**Spr (Sepiapterin reductase), Mus musculus [Q64105] (entries 1 to 244 of 488)**

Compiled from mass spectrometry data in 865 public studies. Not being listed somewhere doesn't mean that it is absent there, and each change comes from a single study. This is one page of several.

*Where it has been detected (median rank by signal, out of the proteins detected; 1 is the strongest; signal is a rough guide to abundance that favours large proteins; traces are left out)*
* trachea  #120 of 1300 (1 study)
* kidney tubules  #280 of 6100 (2 studies, 260 to 290)
* subcutaneous adipose tissue  #370 of 6200 (2 studies, 95 to 640)
* rectus femoris muscle  #250 of 2700 (1 study)
* peritoneal macrophages  #420 of 6800 (1 study)
* left ventricle  #350 of 4700 (6 studies, 260 to 500)
* midbrain  #370 of 5100 (1 study)
* pancreatic cancer organoids  #380 of 5100 (1 study)
* lens fiber cells  #260 of 2300 (1 study)
* BMA3.1A7 cells  #410 of 5500 (1 study)
* brain endothelial cells  #350 of 3700 (6 studies, 160 to 950)
* liver  #390 of 4500 (97 studies, middle half 320 to 490)
* right ventricle  #420 of 4800 (4 studies, 280 to 490)
* adipose tissue  #490 of 6500 (1 study)
* J774A.1 cells  #470 of 5900 (1 study)
* thoracic aorta  #550 of 7900 (1 study)
* somatosensory cortex  #99 of 250 (1 study)
* kidney  #430 of 4600 (27 studies, middle half 380 to 510)
* primary hepatocytes  #460 of 4900 (2 studies, 420 to 490)
* quadriceps muscle  #360 of 3100 (3 studies, 200 to 550)
* renal proximal tubule cells  #300 of 2000 (1 study)
* right atrium  #490 of 5500 (2 studies, 310 to 670)
* muscle  #390 of 3500 (3 studies, 330 to 660)
* visceral adipose tissue  #530 of 6300 (2 studies, 88 to 980)
* Hepa 1-6 cells  #530 of 6100 (2 studies, 360 to 700)
* gastrocnemius muscle  #360 of 2700 (7 studies, 300 to 900)
* extensor digitorum longus muscle  #400 of 3400 (2 studies, 360 to 440)
* distal colon  #540 of 6000 (1 study)
* pancreatic cancer cells  #600 of 7100 (1 study)
* heart infarct border zone  #380 of 2900 (1 study)
* proximal colon  #550 of 5900 (1 study)
* iKras PDAC cells  #520 of 5100 (1 study)
* peritoneal mast cells  #500 of 4700 (1 study)
* astrocytes  #620 of 6800 (2 studies, 560 to 680)
* heart  #440 of 3400 (38 studies, middle half 360 to 540)
* type II pneumocytes  #300 of 1600 (1 study)
* B16-F10 cells  #650 of 7400 (1 study)
* kidney glomerulus  #710 of 8800 (1 study)
* CGR8 cells  #590 of 6000 (1 study)
* reprogrammed hepatocytes  #480 of 3800 (1 study)
* left atrium  #560 of 5300 (2 studies, 340 to 790)
* corpus callosum  #560 of 5100 (2 studies, 540 to 580)
* lung fibroblasts  #660 of 7100 (1 study)
* cochlea  #280 of 1300 (1 study)
* soleus muscle  #470 of 3500 (8 studies, middle half 430 to 570)
* aorta  #420 of 2800 (6 studies, 280 to 790)
* triceps brachii muscle  #360 of 2000 (1 study)
* urine  #370 of 2000 (1 study)
* neural retina  #650 of 6200 (2 studies, 610 to 690)
* kidney cortex  #360 of 1700 (2 studies, 350 to 360)
* colon  #510 of 3400 (11 studies, middle half 470 to 620)
* C2C12 cells  #740 of 7200 (1 study)
* Pfa1 cells  #560 of 4100 (1 study)
* ventral tegmental area  #500 of 3200 (1 study)
* ovary  #730 of 6900 (2 studies, 580 to 880)
* pluripotent stem cells  #740 of 7000 (1 study)
* prostate  #490 of 3100 (2 studies, 440 to 550)
* subcutaneous white adipose tissue  #700 of 6100 (3 studies, 700 to 1300)
* skeletal muscle  #500 of 3000 (18 studies, middle half 420 to 620)
* colon (Mus musculus with Citrobacter rodentium)  #620 of 4700 (1 study)
* prefrontal cortex  #650 of 5100 (3 studies, 640 to 1400)
* LLC cells  #680 of 5500 (1 study)
* intestinal organoids  #630 of 4600 (3 studies, 570 to 920)
* cardiomyocytes  #400 of 1800 (3 studies, 380 to 590)
* hepatocytes  #600 of 3900 (5 studies, 220 to 930)
* aortic arch  #430 of 1900 (2 studies, 420 to 440)
* AML12 cells  #620 of 4100 (3 studies, 330 to 720)
* small mesenteric artery  #320 of 1100 (1 study)
* calvarial osteoblasts  #680 of 4800 (1 study)
* cultured microglia  #830 of 7000 (1 study)
* BV-2 cells  #770 of 6000 (5 studies, 530 to 1400)
* heart left ventricle  #470 of 2200 (7 studies, 340 to 1800)
* brown adipose tissue  #620 of 3800 (12 studies, middle half 520 to 700)
* hepatoma cells  #930 of 8600 (1 study)
* splenic red pulp macrophages  #810 of 6400 (1 study)
* cecum  #660 of 4200 (1 study)
* lung  #730 of 5000 (21 studies, middle half 650 to 880)
* stomach  #900 of 7700 (3 studies, 570 to 1000)
* dentate gyrus  #640 of 3800 (2 studies, 630 to 650)
* immortalized bone marrow-derived macrophages  #690 of 4400 (5 studies, 500 to 2900)
* small intestine  #810 of 6000 (2 studies, 690 to 920)
* cortex  #680 of 4200 (3 studies, 290 to 800)
* skin fibroblasts  #770 of 5400 (1 study)
* cortical thymic epithelial cells  #570 of 2900 (1 study)
* colonic mucus  #410 of 1500 (1 study)
* pancreas  #730 of 4800 (4 studies, 370 to 940)
* seminal vesicle  #250 of 560 (1 study)
* glomerulus  #690 of 4200 (5 studies, 380 to 1700)
* oocytes and preimplantation embryos  #550 of 2600 (1 study)
* B16 cells  #800 of 5600 (1 study)
* intestine  #840 of 6000 (4 studies, 500 to 1400)
* neocortex  #780 of 5100 (1 study)
* spinal cord  #620 of 3300 (6 studies, 460 to 1800)
* hypothalamus  #680 of 3900 (9 studies, middle half 530 to 700)
* retina  #600 of 3100 (15 studies, middle half 480 to 750)
* embryonic stem cells  #780 of 5000 (25 studies, middle half 630 to 1200)
* spleen T cells  #640 of 3300 (1 study)
* spinal cord neural stem cells  #820 of 5400 (1 study)
* NCU10K cells  #670 of 3600 (1 study)
* LM3 cells  #850 of 5800 (1 study)
* thymus  #990 of 7800 (3 studies, 890 to 1900)
* lung adenocarcinoma cells  #840 of 5500 (1 study)
* IMG microglial cells  #1000 of 7700 (2 studies, 640 to 1400)
* submandibular gland  #710 of 3900 (1 study)
* somites  #990 of 7500 (1 study)
* neuroblastoma tumor  #1000 of 8200 (2 studies, 650 to 1400)
* aortic root  #570 of 2400 (1 study)
* anterior presomitic mesoderm  #1000 of 7500 (1 study)
* pancreatic epithelial cells  #850 of 5400 (1 study)
* gonadal white adipose tissue  #380 of 1000 (1 study)
* large intestine  #1000 of 7300 (1 study)
* microglia  #900 of 6000 (9 studies, middle half 560 to 1200)
* hippocampus  #760 of 4100 (44 studies, middle half 590 to 1000)
* glomeruli  #1200 of 9700 (1 study)
* ileum  #740 of 3800 (2 studies, 720 to 770)
* tibialis anterior muscle  #530 of 1900 (4 studies, 380 to 980)
* striatum  #820 of 4600 (10 studies, middle half 650 to 1200)
* gastric epithelial cells  #800 of 4400 (1 study)
* rod photoreceptors  #400 of 1100 (1 study)
* liver sinusoidal endothelial cells  #990 of 6500 (1 study)
* pancreatic islets  #930 of 5700 (6 studies, 670 to 2900)
* lung tumor  #880 of 5000 (2 studies, 510 to 1200)
* sciatic nerve  #1000 of 6400 (5 studies, 530 to 1100)
* Y1 cells  #730 of 3400 (1 study)
* mammary tumor cells  #660 of 2800 (2 studies, 640 to 670)
* sublingual gland  #780 of 3900 (1 study)
* CLU177 cells  #810 of 4100 (1 study)
* CD4+ T cells  #990 of 6100 (9 studies, middle half 880 to 1500)
* posterior presomitic mesoderm  #1100 of 7400 (1 study)
* thalamus  #920 of 5200 (2 studies, 680 to 1200)
* immortalized macrophages  #750 of 3400 (2 studies, 450 to 1100)
* 3T3-L1 adipocytes  #700 of 3000 (1 study)
* head  #990 of 5800 (1 study)
* CD8+ T cells  #1100 of 6500 (14 studies, middle half 950 to 1600)
* brain  #870 of 4400 (46 studies, middle half 720 to 1200)
* gastruloids  #930 of 5000 (1 study)
* jejunum  #890 of 4500 (4 studies, 620 to 2400)
* γδT17 cells  #1000 of 6100 (1 study)
* cancer-associated fibroblasts  #990 of 5500 (1 study)
* muscle stem cells  #1000 of 5900 (2 studies, 690 to 1400)
* dorsal root ganglion macrophages  #580 of 1900 (1 study)
* preCFU-E bone marrow progenitors  #890 of 4400 (1 study)
* naive CD4+ T cells  #790 of 3500 (4 studies, 510 to 2000)
* Paneth cells  #910 of 4600 (1 study)
* alveolar type 2 cells  #820 of 3700 (1 study)
* bEnd.3 cells  #990 of 5300 (2 studies, 880 to 1100)
* small intestine epithelium  #880 of 4200 (2 studies, 440 to 1300)
* alveolar macrophages  #860 of 4000 (1 study)
* KPK cells  #820 of 3700 (1 study)
* forebrain  #930 of 4700 (2 studies, 550 to 1300)
* EpH4 cells  #580 of 1800 (1 study)
* fetal liver HSPCs  #840 of 3800 (1 study)
* intestinal epithelial cells  #1200 of 7300 (1 study)
* cerebral cortex  #920 of 4500 (15 studies, middle half 690 to 1100)
* cerebellum  #800 of 3400 (11 studies, middle half 580 to 980)
* medial prefrontal cortex  #680 of 2400 (1 study)
* Paneth cells (Mus musculus with Salmonella enterica)  #940 of 4600 (1 study)
* preMegE bone marrow progenitors  #900 of 4200 (1 study)
* N9 microglia  #1100 of 6300 (1 study)
* liver endothelial cells  #890 of 4100 (1 study)
* NIH-3T3 cells  #920 of 4300 (9 studies, middle half 750 to 1200)
* peritoneal exudate cells  #970 of 4700 (1 study)
* flexor digitorum brevis muscle  #580 of 1700 (1 study)
* epididymal white adipose tissue  #980 of 4800 (5 studies, 630 to 1200)
* 8-cell embryo  #620 of 1900 (4 studies, 460 to 2200)
* hepatocellular carcinoma tumor  #470 of 1100 (1 study)
* embryo  #1100 of 5400 (2 studies, 790 to 1300)
* metaphase II oocytes  #580 of 1600 (1 study)
* hematopoietic stem cells  #570 of 1500 (3 studies, 400 to 2200)
* 4-cell embryo  #600 of 1700 (4 studies, 390 to 2200)
* spleen  #1200 of 6300 (12 studies, middle half 840 to 1300)
* middle cerebral artery  #480 of 1100 (1 study)
* cortical cultures (Mus musculus with Human alphaherpesvirus 1)  #940 of 4100 (1 study)
* bone marrow-derived macrophages (Mus musculus with Mycobacterium avium)  #680 of 2100 (1 study)
* paw skin  #1200 of 6900 (2 studies, 1200 to 1300)
* Neuro-2a cells  #1100 of 5200 (4 studies, 840 to 1900)
* gonadal adipose tissue  #1200 of 6400 (1 study)
* 2-cell embryo  #640 of 1800 (2 studies, 450 to 840)
* C2C12 myotubes  #910 of 3700 (4 studies, 590 to 2600)
* activated splenocytes  #1100 of 5000 (1 study)
* forepaw  #900 of 3500 (1 study)
* RAW264.7 cells  #1100 of 4900 (5 studies, 600 to 1200)
* cardiac outflow tract  #1200 of 6200 (1 study)
* colon epithelium (Mus musculus with Citrobacter rodentium)  #1200 of 6300 (1 study)
* 1-cell embryo  #690 of 2000 (2 studies, 590 to 790)
* cortical cultures  #1000 of 4200 (1 study)
* spinal cord stem cell cultures  #1100 of 4900 (1 study)
* diaphragm  #1200 of 6100 (1 study)
* medial forebrain bundle  #600 of 1500 (1 study)
* cortico-hippocampal neurons  #970 of 3800 (1 study)
* frontal cortex  #840 of 2800 (2 studies, 830 to 840)
* gonadal white adipocytes  #1400 of 7600 (1 study)
* activated CD4+ T cells  #1100 of 4600 (2 studies, 1000 to 1100)
* embryonic cerebral cortex  #1300 of 6200 (2 studies, 1100 to 1500)
* neural progenitor cells  #1100 of 4600 (2 studies, 850 to 1400)
* intestinal crypts  #1000 of 3800 (2 studies, 420 to 1600)
* orthotopic ovarian tumor  #500 of 930 (1 study)
* bone marrow-derived macrophages  #1100 of 4300 (12 studies, middle half 690 to 1400)
* pericytes  #1200 of 5000 (1 study)
* small cell lung cancer cells  #1200 of 5700 (1 study)
* ventral mesencephalon  #630 of 1500 (1 study)
* cortical astrocytes  #1000 of 3900 (2 studies, 820 to 1200)
* colon crypt stem cells  #670 of 1600 (1 study)
* back skin  #1000 of 3600 (1 study)
* glomerular endothelial cells  #1100 of 4000 (1 study)
* muscle satellite cells  #880 of 2700 (1 study)
* circle of Willis  #1100 of 4000 (1 study)
* mast cells  #1400 of 6600 (1 study)
* hippocampal CA pyramidal cell layer  #1100 of 3800 (1 study)
* fibroblasts  #1400 of 6400 (2 studies, 1200 to 1600)
* lens  #960 of 3100 (2 studies, 910 to 1000)
* blastocyst  #1100 of 4300 (4 studies, 820 to 2900)
* dentate gyrus granule cell layer  #1100 of 3700 (1 study)
* colon enterocytes  #670 of 1500 (1 study)
* olfactory bulb  #990 of 3200 (2 studies, 970 to 1000)
* osteoclasts  #1000 of 3400 (1 study)
* full-grown oocytes  #990 of 3200 (2 studies, 800 to 1200)
* neural stem cells  #1100 of 4000 (3 studies, 1100 to 1400)
* spermatocytes  #1500 of 7000 (1 study)
* lymph node T cells  #1500 of 7000 (1 study)
* motor cortex  #810 of 2100 (1 study)
* embryonic fibroblasts  #1200 of 4800 (26 studies, middle half 910 to 1600)
* nucleus accumbens  #710 of 1500 (3 studies, 470 to 710)
* colon epithelial cells  #1200 of 4700 (5 studies, 880 to 1300)
* caudate putamen  #700 of 1500 (1 study)
* brainstem  #1300 of 5000 (2 studies, 680 to 1900)
* colon tuft cells  #530 of 830 (1 study)
* T cells  #1300 of 5100 (4 studies, 600 to 2300)
* GT1-7 cells  #1100 of 3700 (1 study)
* MPC3 cells  #930 of 2500 (1 study)
* colon absorptive progenitor cells  #750 of 1600 (1 study)
* preosteoclasts  #1400 of 5600 (1 study)
* testis  #1300 of 5200 (9 studies, middle half 1200 to 1700)
* morula  #1100 of 3300 (3 studies, 630 to 2400)
* Ba/F3 cells  #1300 of 4900 (3 studies, 1200 to 1600)
* abscess interface (Mus musculus with Staphylococcus aureus)  #880 of 2200 (1 study)
* lacrimal gland  #720 of 1500 (1 study)
* naive CD8+ T cells  #1300 of 4700 (2 studies, 970 to 1600)
* dorsal root ganglion  #1700 of 7900 (3 studies, 1300 to 1800)
* spinal cord macrophages  #1700 of 8400 (1 study)
* nucleus pulposus  #1200 of 4300 (1 study)
* mesangial cells  #1100 of 3500 (1 study)
* muscle-tendon junction  #1100 of 3400 (1 study)
* primary neurons  #1900 of 9200 (1 study)